== Aspartate carbamoyltransferase, chloroplastic (PYRB), Arabidopsis thaliana ==

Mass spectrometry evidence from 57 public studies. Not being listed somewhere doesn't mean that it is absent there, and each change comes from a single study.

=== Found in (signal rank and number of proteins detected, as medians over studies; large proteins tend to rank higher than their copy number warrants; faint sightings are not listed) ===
  cell suspension culture; #770 of 4800 (1 study)
  cultured cells; #690 of 3500 (3 studies, 340 to 730)
  whole plant; #800 of 4600 (5 studies, 620 to 2800)
  seed; #880 of 4400 (2 studies, 600 to 1200)
  dry seed; #710 of 2800 (1 study)
  leaf epidermis; #980 of 3700 (1 study)
  seedling; #1200 of 4000 (19 studies, middle half 900 to 1600)
  leaf; #1000 of 2700 (12 studies, middle half 840 to 1100)
  rosette; #1300 of 3800 (3 studies, 1200 to 1800)
  root; #1700 of 5700 (6 studies, 1300 to 2200)
  leaf epidermis (Arabidopsis thaliana with Fusarium graminearum); #1400 of 3600 (1 study)
  shoot; #1700 of 4400 (5 studies, 1200 to 2200)
  seedling (Arabidopsis thaliana with Actinacidiphila bryophytorum); #1600 of 2400 (1 study)
  seedling (Arabidopsis thaliana with Actinacidiphila cocklensis); #1600 of 2400 (1 study)

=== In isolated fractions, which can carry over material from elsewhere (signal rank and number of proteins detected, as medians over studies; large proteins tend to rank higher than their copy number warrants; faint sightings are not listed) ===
  leaf, chloroplasts; #270 of 1400 (1 study)
  cell suspension culture, soluble fraction; #630 of 6000 (1 study)
  hypocotyl, cytosol; #570 of 2900 (1 study)
  seed, polysomes; #1500 of 5300 (1 study)
  seed, monosomes; #1700 of 6300 (1 study)

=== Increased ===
  iron deficiency vs control [rosette leaves of hydroponically grown Arabidopsis thaliana Col-0 plants]: 1.6x (n=4)
  simultaneous copper and iron deficiency vs control [rosette leaves of hydroponically grown Arabidopsis thaliana Col-0 plants]: 1.8x (n=4)
  lon1-1 mutant vs wild type Col-0 [8-day-old dark-grown seedlings of Arabidopsis thaliana]: 1.6x (n=3)
  carbon starvation vs control with carbon [Arabidopsis thaliana Col-0 plants]: 1.6x (n=4)

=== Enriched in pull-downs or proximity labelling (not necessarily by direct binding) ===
  SWI3D-YFP pull-down vs YFP-only control [anti-GFP pull-downs from three-week-old Arabidopsis thaliana plants]: quantified only in SWI3D bait (n=3)